**Escherichia coli Tryptophan biosynthesis protein TrpCF (trpC)**

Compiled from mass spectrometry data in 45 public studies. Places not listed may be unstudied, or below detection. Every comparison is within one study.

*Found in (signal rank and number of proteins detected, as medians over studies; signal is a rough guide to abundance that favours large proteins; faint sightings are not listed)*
cultured cells | no. 490 of 1700 (37 studies, middle half 340 to 920)
adhered cells | no. 390 of 1000 (1 study)
cultured cells (Escherichia coli with Escherichia phage hildybeyeler) | no. 1200 of 2400 (1 study)
biofilm | no. 1300 of 2400 (1 study)
cultured cells (Escherichia coli with Escherichia virus T7) | no. 1800 of 2700 (1 study)

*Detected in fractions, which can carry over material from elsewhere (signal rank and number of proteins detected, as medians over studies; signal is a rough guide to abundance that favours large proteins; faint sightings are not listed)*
cultured cells, protein aggregates | no. 170 of 2400 (1 study)
cultured cells, soluble fraction | no. 210 of 2100 (1 study)
culture medium (Escherichia phage lambda with Escherichia coli) | no. 250 of 1500 (1 study)
cultured cells, insoluble fraction | no. 480 of 2100 (1 study)

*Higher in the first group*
Escherichia coli K-12 cultures grown in LB | carbon starvation (4 h in M9 salts without carbon) vs exponential growth in LB | 5× (n=2)
Escherichia coli K-12 DH5α cells grown in M9LB medium | early stationary phase vs exponential phase | 2.9× (n=3)
OOPS interphase (protein-RNA adducts) from UV-cross-linked Escherichia coli K-12 DH5α cells grown in M9LB medium | early stationary phase vs exponential phase | 2.9× (n=3)
Escherichia coli K-12 MG1655 cells grown in Gutnick minimal medium and nitrogen-starved for 24 h | sdsR deletion vs wild type | 1.4× (n=3)
Escherichia coli K-12 MG1655 cells grown in Gutnick minimal medium and nitrogen-starved for 24 h | hfq deletion vs wild type | 1.3× (n=3)
Escherichia coli K-12 MG1655 cultures in minimal medium | 0.95 mM glyphosate from start (chronic) vs vehicle control | 11× (n=3)
Escherichia coli K-12 MG1655 cultures in minimal medium | 0.95 mM glyphosate added at 4 h (acute) vs vehicle control | 4× (n=3)
engineered formatotrophic Escherichia coli K4 strains carrying the mevalonate pathway plasmid | evolved K4Me1 vs K4e parental strain, during mevalonate production | 1.6× (n=4)
Escherichia coli BW25113 cells grown in M9 minimal medium | glucose plus casamino acids vs glucose only, wild type | 2.5× (n=3)
Escherichia coli BW25113 cells grown in M9 minimal medium | glucose plus casamino acids vs glucose only, argR deletion | 2.5× (n=3)
Escherichia coli cells grown in M9 minimal medium | glucose plus casamino acids vs glucose only, strain LY177 | 2.4× (n=3)

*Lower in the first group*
Escherichia coli K-12 cells | editing-deficient IleRS vs wild-type IleRS, both with clpB deletion and valine added | 1.6× (n=4)
Escherichia coli K-12 cells | editing-deficient IleRS vs wild-type IleRS, both with clpB deletion and norvaline added | 1.5× (n=4)
Escherichia coli K-12 cells growing in LB | 90 min outgrowth vs stationary phase (0 min) | 10× (n=2)
Escherichia coli K-12 DH5α cells grown in M9LB medium | exponential phase vs lag phase | 1.9× (n=3)
OOPS interphase (protein-RNA adducts) from UV-cross-linked Escherichia coli cells | RNase digestion vs no RNase | 1.9× (n=4)
Escherichia coli ATCC 25922 grown to early stationary phase in Mueller-Hinton broth | nitroxoline-resistant mutant M1 vs wild type | 4.5× (n=4)
Escherichia coli ATCC 25922 grown to early stationary phase in Mueller-Hinton broth | nitroxoline-resistant mutant M7 vs wild type | 5.6× (n=4)
Escherichia coli ATCC 25922 grown to early stationary phase in Mueller-Hinton broth | nitroxoline-resistant mutant M10 vs wild type | 6× (n=4)
Escherichia coli ATCC 25922 cells grown in LB to early stationary phase | corramycin (0.125x MIC) vs DMSO | 1.5× (n=4)
engineered formatotrophic Escherichia coli K4 strains | K4M* strain vs K4e parental strain | 1.5× (n=3)
engineered formatotrophic Escherichia coli K4 strains | evolved K4Me1 vs K4e parental strain | 1.7× (n=3)
engineered formatotrophic Escherichia coli K4 strains | evolved K4Me2 vs K4e parental strain | 2.2× (n=3)
Escherichia coli cells grown in M9 minimal medium | strain LY177 vs strain BW25113, both in glucose | 1.6× (n=3)
engineered E. coli strain MX203 cultures | 0.05 mM IPTG vs no IPTG, phaB plasmid | 2.4× (n=3)
engineered E. coli strain MX203 cultures | 0.5 mM IPTG vs no IPTG, phaB plasmid | 4.9× (n=3)